Integrator complex subunit 14 (Ints14) in Mus musculus [Q8R3P6]

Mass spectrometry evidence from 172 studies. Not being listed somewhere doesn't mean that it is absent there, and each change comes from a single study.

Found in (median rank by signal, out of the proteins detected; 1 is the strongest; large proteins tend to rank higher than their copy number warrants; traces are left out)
- intestinal epithelial cells | no. 1000 of 7300 (1 study)
- embryo head | no. 2000 of 7400 (1 study)
- lymph node T cells | no. 2300 of 7000 (1 study)
- astrocytes | no. 2200 of 6200 (1 study)
- Th17 cells | no. 2300 of 6000 (1 study)
- ML-1 cells | no. 2500 of 7000 (1 study)
- Hepa 1-6 cells | no. 2700 of 7800 (1 study)
- round spermatids | no. 2400 of 6100 (2 studies, 2400 to 2500)
- B cells | no. 2600 of 6800 (2 studies, 2100 to 3000)
- MutuDC cells | no. 2500 of 6400 (1 study)
- activated splenocytes | no. 2200 of 5000 (1 study)
- retinal progenitor cells | no. 2200 of 4700 (1 study)
- blood progenitor cells | no. 3000 of 8300 (1 study)
- Ba/F3 cells | no. 2400 of 5300 (2 studies, 2400 to 2500)
- naive CD8+ T cells | no. 2300 of 4700 (2 studies, 2000 to 2700)
- neural stem cells | no. 2800 of 6500 (2 studies, 2700 to 2800)
- somites | no. 3000 of 7500 (1 study)
- inhibitory forebrain neurons | no. 2100 of 3800 (1 study)
- hepatoma cells | no. 3300 of 8600 (1 study)
- anterior presomitic mesoderm | no. 3100 of 7500 (1 study)
- spleen T cells | no. 2100 of 3300 (1 study)
- N9 microglia | no. 2900 of 6300 (1 study)
- bone marrow pro/pre-B cells | no. 2400 of 4200 (1 study)
- spermatogonia | no. 3200 of 7300 (1 study)
- kidney medullary cells | no. 2400 of 4200 (1 study)
- KP-1 cells | no. 2300 of 3600 (1 study)
- T cells | no. 3300 of 7400 (1 study)
- CD4+ T cells | no. 3100 of 6600 (6 studies, 1900 to 4200)
- CD8+ T cells | no. 3100 of 6800 (10 studies, middle half 2500 to 4100)
- Th2 cells | no. 3200 of 7200 (2 studies, 2000 to 4500)
- pancreatic islets | no. 3500 of 8400 (3 studies, 3300 to 3700)
- natural killer cells | no. 2600 of 4600 (1 study)
- spleen B cells | no. 3000 of 5900 (2 studies, 2800 to 3200)
- Y1 cells | no. 2300 of 3400 (1 study)
- B16-F10 cells | no. 3400 of 7400 (1 study)
- iKras PDAC cells | no. 2800 of 5100 (1 study)
- C2C12 cells | no. 3300 of 7200 (1 study)
- pluripotent stem cells | no. 3300 of 7000 (1 study)
- B16 cells | no. 3000 of 5600 (1 study)
- liver sinusoidal endothelial cells | no. 3200 of 6500 (1 study)
- activated CD4+ T cells | no. 2700 of 4400 (1 study)
- activated B cells | no. 3500 of 7800 (2 studies, 3400 to 3700)
- CGR8 cells | no. 3200 of 6000 (1 study)
- cortical neurons | no. 3000 of 5400 (3 studies, 2700 to 5100)
- embryonic stem cells | no. 3000 of 5300 (15 studies, middle half 2700 to 3200)
- LLC cells | no. 3000 of 5500 (1 study)
- CLU177 cells | no. 2600 of 4100 (1 study)
- muscle stem cells | no. 3200 of 5800 (2 studies, 3100 to 3200)
- NSC-34 cells | no. 3300 of 6300 (1 study)
- KPK cells | no. 2500 of 3700 (1 study)
- bone marrow-derived macrophages | no. 3500 of 7000 (2 studies, 2700 to 4400)
- posterior presomitic mesoderm | no. 3700 of 7400 (1 study)
- marginal zone B cells | no. 3000 of 4900 (1 study)
- splenic marginal zone B cells | no. 3000 of 4900 (1 study)
- AML cells | no. 3200 of 5600 (1 study)
- spermatocytes | no. 3600 of 7000 (1 study)
- blastocyst | no. 2800 of 4200 (1 study)
- IMG microglial cells | no. 3800 of 7700 (2 studies, 3600 to 4000)
- preCFU-E bone marrow progenitors | no. 2900 of 4400 (1 study)
- cytotoxic T cells | no. 3500 of 6600 (5 studies, 3300 to 3800)
- GT1-7 cells | no. 2800 of 4200 (1 study)
- Neuro-2a cells | no. 3700 of 7200 (2 studies, 3700 to 3800)
- Pfa1 cells | no. 2800 of 4100 (1 study)
- E0771 cells | no. 3500 of 6000 (1 study)
- mIMCD-3 cells | no. 3200 of 5100 (2 studies, 2900 to 3500)
- macrophages | no. 3300 of 5500 (2 studies, 3300 to 3400)
- primary myoblasts | no. 3500 of 6000 (1 study)
- fibroblasts | no. 3700 of 6400 (2 studies, 2200 to 5200)
- cortical neurons (Mus musculus with West Nile virus) | no. 3200 of 4800 (1 study)
- thymus | no. 4100 of 7900 (2 studies, 3700 to 4500)
- embryonic cerebral cortex | no. 3600 of 6200 (2 studies, 3200 to 4100)
- NIH-3T3 cells | no. 3800 of 6800 (1 study)
- cancer-associated fibroblasts | no. 3500 of 5500 (1 study)
- neocortex | no. 3400 of 5100 (1 study)
- head | no. 3600 of 5800 (1 study)
- microglia | no. 4000 of 7000 (5 studies, 730 to 4600)
- small cell lung cancer cells | no. 3600 of 5700 (1 study)
- spinal cord neural stem cells | no. 3500 of 5400 (1 study)
- kidney | no. 4000 of 6800 (3 studies, 3500 to 5700)
- forebrain | no. 4200 of 7600 (1 study)
- bEnd.3 cells | no. 3600 of 5600 (1 study)
- embryonic fibroblasts | no. 3900 of 6500 (9 studies, middle half 3300 to 4600)
- BV-2 cells | no. 4100 of 7100 (2 studies, 3500 to 4700)
- ovary | no. 4100 of 6900 (2 studies, 4000 to 4300)
- podocytes | no. 4300 of 7400 (1 study)
- hippocampal neurons | no. 4500 of 8000 (1 study)
- colon epithelial cells | no. 3900 of 5800 (4 studies, 2700 to 4500)
- testis | no. 4700 of 8400 (3 studies, 4700 to 6900)
- embryo | no. 3900 of 5700 (1 study)
- glomeruli | no. 5200 of 9700 (1 study)
- lung | no. 4600 of 7500 (4 studies, 3100 to 5700)
- liver | no. 4900 of 8300 (6 studies, 2000 to 6100)
- cortical astrocytes | no. 4400 of 6500 (1 study)
- spinal cord macrophages | no. 5000 of 8400 (1 study)
- small intestine | no. 4500 of 6900 (1 study)
- spinal cord stem cell cultures | no. 4900 of 7700 (1 study)
- MIN6 cells | no. 5100 of 8300 (1 study)
- pancreas | no. 5000 of 7900 (1 study)
- spleen | no. 5200 of 8500 (4 studies, 3900 to 5900)
- pancreatic cancer cells | no. 4800 of 7100 (1 study)
- retina | no. 4900 of 7500 (2 studies, 4500 to 5400)
- kidney glomerulus | no. 6000 of 8800 (1 study)

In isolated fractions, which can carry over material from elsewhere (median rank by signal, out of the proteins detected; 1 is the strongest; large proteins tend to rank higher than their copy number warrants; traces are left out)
- C2C12 cells, nucleus | no. 600 of 5800 (1 study)
- embryonic stem cells, chromatin | no. 970 of 7900 (1 study)
- liver, pericentric heterochromatin | no. 570 of 2100 (1 study)
- liver, nucleus | no. 760 of 2800 (1 study)
- brain, pericentric heterochromatin | no. 830 of 2800 (1 study)
- embryonic stem cells, nuclear extract | no. 1100 of 3800 (1 study)
- pluripotent stem cells, chromatin | no. 1400 of 5600 (1 study)

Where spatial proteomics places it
- nucleus, non-chromatin | E14TG2a cells
- nucleus, including nuclear pore complex | cortical neurons
- nuclear pore complex/nuclear | primary neurons

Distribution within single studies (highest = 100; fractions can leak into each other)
- microglia 100, BV-2 cells 70, cultured microglia 22
- fractions of neural stem cells: nucleus 100, whole 45, cytosol 28

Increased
- blastocyst vs full-grown oocyte [blastocysts from C57BL/6J female x PWK/PhJ male mice, cultured in vitro from 8-cell embryos vs full-grown oocytes of C57BL/6J female mice]: quantified only in Blastocyst (n=2)
- wild-type C. rodentium-attached cells (6 dpi) vs uninfected [EpCAM+ colonic epithelial cells sorted from distal colon of C57BL/6 mice]: 1.3x (n=3)
- CRM12 C. rodentium-attached cells (6 dpi) vs uninfected [EpCAM+ colonic epithelial cells sorted from distal colon of C57BL/6 mice]: 1.3x (n=3)
- 120 h vs 0 h [mouse embryonic stem cell-derived gastruloids]: 1.7x (n=3)
- zygotene vs leptotene spermatocytes [sorted male germ cells from mouse testis]: 1.5x (n=3)

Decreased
- 4 weeks vs 1 week of age [brain of C57BL/6J mice]: 1.5x (n=9)
- differentiated enterocyte-like state (Wnt inhibition with IWP-2) vs crypt-like state (Wnt stimulation with CHIR99021) [mini-gut organoids grown from mouse Lgr5+ intestinal stem cells in Matrigel]: 1.6x (n=3)
- differentiated (Wnt inhibition, IWP-2) vs crypt-like (Wnt stimulation, CHIR99021) [mini-gut organoids grown in Matrigel from mouse Lgr5+ intestinal stem cells]: 1.6x (n=3)
- 4 weeks vs 1 week of age [kidney of C57BL/6J mice]: 1.5x (n=10)
- Slc33a1 knockout with empty vector vs Slc33a1 cDNA add-back [Slc33a1 knockout KPK mouse lung cancer cells]: 1.3x (n=3)
- LPS (100 ng/ml, 24 h) vs untrained [macrophages differentiated in culture from mouse Hoxb8 progenitors with M-CSF]: 1.6x (n=4)
- poly(I:C) (10 µg/ml, 24 h) vs untrained [macrophages differentiated in culture from mouse Hoxb8 progenitors with M-CSF]: 1.8x (n=4)
- beta-cell Vps41 knockout vs floxed control [pancreatic islets of female mice]: 1.7x (n=3)
- IFN-γ and LPS (24 h) vs untreated [mouse RAW264.7 macrophage cell line]: 5.2x (n=3, technical repeats)

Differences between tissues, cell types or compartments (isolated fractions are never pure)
- kidney vs liver, ZT4 [Mus musculus nuclear extract]: 2.2x lower (n=3)
- kidney vs liver, ZT7 [Mus musculus nuclear extract]: 1.7x lower (n=3)
- lung vs liver, ZT7 [Mus musculus nuclear extract]: 2.2x lower (n=3)
- nucleus vs whole cell input [mouse neural stem cells]: 2.2x higher (n=4)
- nucleus vs cytosol [mouse neural stem cells]: 3.2x higher (n=4)
- TIS vs parental cell lysate [Mus musculus T-cell blasts]: 4.6x higher (n=3)